**LIM domain and actin binding 1 (LIMA1), Chlorocebus sabaeus**

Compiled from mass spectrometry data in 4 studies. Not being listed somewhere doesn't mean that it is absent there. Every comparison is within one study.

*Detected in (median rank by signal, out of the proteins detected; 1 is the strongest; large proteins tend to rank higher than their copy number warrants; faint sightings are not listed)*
- Vero E6 cells (Chlorocebus sabaeus with Severe acute respiratory syndrome coronavirus 2); rank 850 of 4400 (3 studies, 450 to 1800)
- Vero E6 cells; rank 920 of 5100 (2 studies, 900 to 940)
- COS-7 cells; rank 1700 of 7900 (1 study)